Homo sapiens ARVCF (Splicing regulator ARVCF) [O00192] (entries 1 to 182 of 364)

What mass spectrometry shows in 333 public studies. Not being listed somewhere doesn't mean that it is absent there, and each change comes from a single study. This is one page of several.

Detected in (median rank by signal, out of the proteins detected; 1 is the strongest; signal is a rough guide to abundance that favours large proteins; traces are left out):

small airway	rank 57 of 2600 (1 study)
epithelium overlying fibroblastic foci	rank 90 of 2500 (1 study)
honeycomb cyst airway	rank 340 of 3500 (1 study)
lens	rank 190 of 880 (2 studies, 120 to 250)
iPSC-derived neural cells	rank 630 of 8300 (1 study)
iPSC-derived retinal pigment epithelium	rank 690 of 7600 (1 study)
perirhinal cortex	rank 640 of 4900 (1 study)
entorhinal cortex	rank 650 of 4800 (1 study)
retinal pigment epithelium	rank 960 of 7100 (1 study)
naive B cells	rank 520 of 1800 (1 study)
CA1 region of hippocampus	rank 920 of 5300 (1 study)
B cells	rank 600 of 2000 (1 study)
spleen	rank 800 of 3200 (1 study)
stem cell-derived cardiomyocyte aggregates	rank 970 of 4000 (1 study)
iPSC-derived neuronal cells	rank 1400 of 7600 (1 study)
iPSC-derived midbrain progenitor cells	rank 1500 of 6700 (1 study)
Mast97 cells	rank 1800 of 8700 (1 study)
MAST109 cells	rank 1900 of 8700 (1 study)
carotid atherosclerotic plaque	rank 1300 of 4400 (1 study)
HT-29 cells	rank 1900 of 8000 (4 studies, 1100 to 4300)
anterior lens capsule	rank 1600 of 5500 (1 study)
iPSC-derived astrocytes	rank 1800 of 6800 (3 studies, 1200 to 1900)
pancreatic neuroendocrine neoplasm	rank 1800 of 7000 (1 study)
NBL-S cells	rank 1400 of 3900 (1 study)
BE(2)-C cells	rank 1700 of 5400 (2 studies, 1200 to 2200)
differentiated neurons	rank 1300 of 3200 (1 study)
endothelial colony forming cells	rank 2100 of 8300 (1 study)
NB1 cells	rank 2100 of 8300 (2 studies, 840 to 3400)
medulloblastoma tumor	rank 2200 of 8300 (1 study)
LNCaP cells	rank 1900 of 6000 (7 studies, 860 to 3600)
blood	rank 1400 of 3400 (1 study)
white matter	rank 1800 of 5200 (2 studies, 920 to 2600)
craniopharyngioma	rank 1500 of 3600 (1 study)
monocytes	rank 1200 of 2300 (1 study)
kidney tubulointerstitium	rank 2000 of 6800 (1 study)
ventricular zone	rank 1300 of 2600 (1 study)
differentiated neural progenitor cells	rank 1900 of 5900 (1 study)
T-REx-293 cells	rank 2400 of 8900 (1 study)
cortical organoids	rank 1800 of 4900 (4 studies, 1000 to 2500)
iPSC-derived cardioids	rank 1800 of 4600 (1 study)
pluripotent stem cell-derived neurons	rank 1700 of 4100 (1 study)
kidney tubules	rank 1900 of 5000 (1 study)
hippocampus	rank 1800 of 4800 (3 studies, 1000 to 3300)
pheochromocytoma cells	rank 1600 of 3600 (1 study)
valve interstitial cells	rank 2300 of 7600 (1 study)
iPSC-derived dopaminergic neurons	rank 2500 of 8800 (1 study)
neural stem cells	rank 2500 of 8400 (2 studies, 2400 to 2500)
cardiac organoids	rank 2000 of 5200 (2 studies, 1600 to 2300)
iPSC-derived neurons	rank 2300 of 6900 (5 studies, 1400 to 2800)
tumor	rank 2200 of 6200 (1 study)
pancreatic cancer cells	rank 2200 of 6300 (1 study)
endothelial cells	rank 1900 of 4300 (1 study)
kidney	rank 2100 of 5200 (2 studies, 1900 to 2200)
pancreatic islets	rank 2100 of 5200 (2 studies, 1800 to 2400)
medulloblastoma	rank 2600 of 7700 (2 studies, 2100 to 3000)
left ventricle	rank 2100 of 5000 (5 studies, 1400 to 2800)
cerebellum	rank 1800 of 3500 (4 studies, 750 to 2300)
embryoid bodies	rank 2500 of 7200 (1 study)
iPSC-derived cortical neurons	rank 2200 of 5500 (2 studies, 1300 to 3100)
heart left ventricle	rank 2300 of 5500 (3 studies, 1900 to 2600)
prefrontal cortex	rank 2800 of 8500 (1 study)
proximal tubular epithelial cells	rank 2400 of 6400 (1 study)
IMR-32 cells	rank 1700 of 3200 (1 study)
ARPE-19 cells	rank 2500 of 6600 (2 studies, 1900 to 3200)
cerebral organoids	rank 2500 of 6500 (6 studies, 1200 to 3300)
iPSC-derived midbrain dopaminergic neurons	rank 2600 of 6800 (2 studies, 1900 to 3300)
KCNR cells	rank 3000 of 8700 (1 study)
heart	rank 2100 of 4400 (3 studies, 1700 to 2900)
iPSC-derived cardiomyocytes	rank 2500 of 6100 (6 studies, 1200 to 3900)
hippocampal graft (Homo sapiens with Mus musculus)	rank 2800 of 7600 (1 study)
LGG275 astrocytoma cells	rank 2400 of 5300 (1 study)
embryonic stem cells	rank 2900 of 7200 (5 studies, 2500 to 4900)
ERα-CALUX cells	rank 2400 of 4700 (1 study)
cardiac endothelial cells	rank 3200 of 8400 (1 study)
induced neurons	rank 3100 of 7600 (3 studies, 2500 to 3100)
22Rv1 cells	rank 2700 of 6000 (4 studies, 1600 to 3800)
SK-N-BE(2)-C cells	rank 2400 of 4700 (1 study)
interventricular septum	rank 2600 of 5400 (1 study)
frontal lobe	rank 1900 of 3000 (1 study)
aortic endothelial cells	rank 2800 of 6100 (2 studies, 1300 to 4300)
fibroblasts	rank 3100 of 7600 (1 study)
GP2d cells	rank 2800 of 6200 (1 study)
iPSC-derived astrocytes (Homo sapiens with JC polyomavirus)	rank 3100 of 7600 (1 study)
temporal cortex	rank 2500 of 4800 (2 studies)
neural progenitor cells	rank 3100 of 7300 (3 studies, 3100 to 3900)
olfactory bulb	rank 1900 of 2700 (1 study)
blood outgrowth endothelial cells	rank 3300 of 8300 (1 study)
prostate cancer cells	rank 3600 of 9600 (1 study)
telencephalic organoids	rank 2800 of 5900 (1 study)
U2OS cells	rank 3000 of 6500 (14 studies, middle half 2500 to 3700)
LS180 cells	rank 3900 of 11000 (1 study)
right atrium	rank 2700 of 5200 (2 studies, 2600 to 2900)
D283 Med cells	rank 3700 of 9600 (1 study)
VCaP cells	rank 3000 of 6300 (2 studies, 2800 to 3100)
SK-N-BE(2) cells	rank 3100 of 6800 (2 studies, 3000 to 3300)
neuroblastoma cells	rank 2300 of 3800 (1 study)
colon cancer cells	rank 3000 of 6100 (1 study)
hepatocytes	rank 2700 of 5100 (3 studies, 2700 to 3600)
hESC-derived organoids	rank 3200 of 7200 (1 study)
liver sinusoidal endothelial cells	rank 3200 of 6800 (1 study)
kidney cortex	rank 3000 of 6200 (1 study)
skin tumor	rank 3100 of 6500 (1 study)
CaOV3 cells	rank 2700 of 5000 (1 study)
induced pluripotent stem cells	rank 3400 of 7800 (11 studies, middle half 3400 to 4900)
GSC456 glioblastoma stem cells	rank 3300 of 7000 (1 study)
HUVEC	rank 3400 of 7500 (4 studies, 2800 to 4200)
SH-SY5Y cells	rank 3400 of 7500 (11 studies, middle half 2500 to 4100)
PeTa cells	rank 2400 of 3700 (1 study)
HEK293 Flp-In cells	rank 3700 of 8400 (1 study)
Ishikawa cells	rank 3300 of 6800 (1 study)
dermal lymphatic endothelial cells	rank 2800 of 4600 (1 study)
intestinal epithelial cell monolayers	rank 3000 of 5500 (1 study)
left atrium	rank 3000 of 5300 (1 study)
lung endothelial cells	rank 3800 of 8500 (1 study)
MRC-5 cells	rank 3200 of 5900 (1 study)
MRC-5 cells (Homo sapiens with Simian adenovirus Y25 with Severe acute respiratory syndrome coronavirus 2)	rank 3200 of 5900 (1 study)
brain microvascular endothelial cells	rank 3400 of 6500 (2 studies, 3200 to 3600)
BT-474 cells	rank 3700 of 7700 (2 studies, 3100 to 4300)
breast tumor	rank 3200 of 5700 (2 studies, 2800 to 3500)
kidney endothelial cells	rank 3900 of 8500 (1 study)
brain organoids (Homo sapiens with Oropouche virus)	rank 3100 of 5200 (1 study)
umbilical vein endothelial cells	rank 3200 of 5600 (2 studies, 3100 to 3200)
substantia nigra	rank 3100 of 5200 (1 study)
iPSC-derived endothelial cells	rank 3500 of 6700 (1 study)
brain	rank 3100 of 5100 (3 studies, 420 to 3400)
dermal microvascular endothelial cells	rank 3500 of 6500 (1 study)
liver	rank 3600 of 6600 (4 studies, 3300 to 4100)
JHOC-5 cells	rank 3600 of 6900 (2 studies, 3100 to 4200)
stem cell-derived islets	rank 3000 of 4700 (1 study)
keratinocytes	rank 2900 of 4300 (1 study)
iPSC-derived cardiac cells	rank 3700 of 6800 (1 study)
kidney tubular epithelial cells	rank 4400 of 9200 (1 study)
glioblastoma	rank 4200 of 8300 (2 studies, 2800 to 5500)
brain endothelial cells	rank 4200 of 8500 (1 study)
Huh7 cells	rank 4300 of 8500 (4 studies, 3100 to 4400)
induced hepatocytes	rank 3500 of 5900 (1 study)
HCT116 cells	rank 4100 of 7700 (6 studies, 2800 to 5700)
bone marrow mesenchymal stromal cells	rank 3600 of 5800 (1 study)
SU.86.86 cells	rank 4200 of 7900 (1 study)
myocardium	rank 3700 of 6000 (1 study)
mobilized peripheral blood CD34+ cells	rank 4300 of 8300 (1 study)
dermal fibroblasts	rank 3600 of 5700 (1 study)
liver endothelial cells	rank 4400 of 8400 (1 study)
bronchial epithelial cells (Homo sapiens with Severe acute respiratory syndrome coronavirus 2)	rank 3500 of 5400 (1 study)
bronchial epithelial cells (Homo sapiens with Severe acute respiratory syndrome-related coronavirus)	rank 3600 of 5400 (1 study)
MCF7 cells	rank 4200 of 7300 (6 studies, 730 to 5300)
enteroids	rank 3900 of 6300 (1 study)
renal proximal tubular epithelial cells (Homo sapiens with BK polyomavirus)	rank 4300 of 7500 (1 study)
liver spheroids	rank 3800 of 5900 (1 study)
prostate cancer organoids	rank 4200 of 7100 (1 study)
MDA-MB-468 cells	rank 4100 of 6700 (3 studies, 3400 to 4400)
GAMG cells	rank 4100 of 6600 (1 study)
HMC3 cells	rank 4500 of 8100 (2 studies, 4400 to 4700)
N/TERT-1 keratinocytes	rank 4200 of 6900 (1 study)
midbrain organoids	rank 4000 of 6300 (1 study)
iPSC-derived myoblasts	rank 3900 of 5700 (1 study)
patient-derived tumoroids	rank 4200 of 6600 (1 study)
PC-3 cells	rank 4500 of 7700 (2 studies, 3200 to 5900)
renal proximal tubular epithelial cells	rank 4500 of 7500 (1 study)
bronchial epithelial cells	rank 3800 of 5500 (1 study)
COR-L24 cells	rank 4800 of 8500 (1 study)
HEK293 cells	rank 4700 of 8100 (6 studies, 3600 to 5700)
lentoid bodies	rank 4900 of 8700 (1 study)
LNCaP AI cells	rank 4300 of 6700 (1 study)
colon organoids	rank 4600 of 7500 (1 study)
Flp-In T-REx 293 cells	rank 4900 of 8300 (1 study)
Huh7 cells (Homo sapiens with SARS coronavirus)	rank 4300 of 6500 (1 study)
HAP1 cells	rank 4500 of 7100 (1 study)
metastatic pancreatic ductal adenocarcinoma tumor	rank 4500 of 7000 (1 study)
HepG2 cells	rank 4900 of 8200 (6 studies, 2900 to 6400)
RKO cells	rank 4600 of 7000 (1 study)
K562 cells	rank 4800 of 7300 (3 studies, 3200 to 4900)
foreskin fibroblasts	rank 4800 of 7200 (1 study)
organotypic epidermis	rank 4600 of 6700 (1 study)
SW1990 cells	rank 4800 of 7000 (1 study)
lung	rank 5700 of 9800 (2 studies, 5300 to 6100)
KYSE-270 cells	rank 5400 of 8300 (1 study)
breast	rank 5100 of 7300 (1 study)
NALM-6 cells	rank 5500 of 8100 (1 study)
ovarian tumor	rank 5800 of 8900 (1 study)
SK-MEL-28 cells	rank 6400 of 11000 (1 study)
HEK293T cells	rank 6000 of 9200 (2 studies, 5200 to 6800)